== Ribosome biogenesis protein NSA2 homolog (Nsa2) in Rattus norvegicus ==

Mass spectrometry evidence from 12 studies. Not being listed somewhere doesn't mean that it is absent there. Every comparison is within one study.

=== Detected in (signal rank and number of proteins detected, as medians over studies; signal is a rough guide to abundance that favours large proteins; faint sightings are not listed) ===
heart primordium; rank 1300 of 7200 (1 study)
primitive heart tube; rank 1800 of 7100 (1 study)
R28 cells; rank 1600 of 4200 (1 study)
INS-1 cells; rank 1700 of 5000 (1 study)
INS-1 832/13 cells; rank 2200 of 3200 (1 study)
atrial cardiomyocytes; rank 2700 of 4400 (1 study)
INS-1E cells; rank 4700 of 10000 (1 study)
bone marrow mesenchymal stromal cells; rank 4100 of 7300 (1 study)
NR8383 cells; rank 4200 of 6000 (1 study)

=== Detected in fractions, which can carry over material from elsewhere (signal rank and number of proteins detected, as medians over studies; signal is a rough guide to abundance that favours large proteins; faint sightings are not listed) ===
INS-1E cells, nucleus; rank 1200 of 9300 (1 study)

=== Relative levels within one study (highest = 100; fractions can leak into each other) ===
fractions of INS-1E cells: nucleus 100, whole 9, membranes 3, cytoplasm 1

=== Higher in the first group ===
bile acid diet (1% w/w, 10 days) vs control diet [colonic epithelial cells isolated from male Wistar Munich rats]: 1.4x (n=5)
Tbx18 transduction vs GFP transduction [neonatal rat ventricular myocytes in culture]: 1.5x (n=5)
iE-DAP with CDX vs iE-DAP alone [rat alveolar macrophage NR8383 cells]: 1.5x (n=4)

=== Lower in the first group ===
Torin1 vs untreated, Tex264 knockout [rat RCS chondrosarcoma cells]: 1.8x (n=4)

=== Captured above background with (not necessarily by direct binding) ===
Cypher-BioID2 pull-down vs BioID2 alone [streptavidin pull-downs of biotinylated proteins from neonatal rat ventricular cardiomyocytes expressing BioID2]: 2.4x (n=3)

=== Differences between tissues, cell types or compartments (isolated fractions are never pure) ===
cytoplasm vs total lysate [Rattus norvegicus INS-1E cells]: 11x lower (n=3)
membrane fraction vs total lysate [Rattus norvegicus INS-1E cells]: 3.1x lower (n=3)
nucleus vs total lysate [Rattus norvegicus INS-1E cells]: 10x higher (n=3)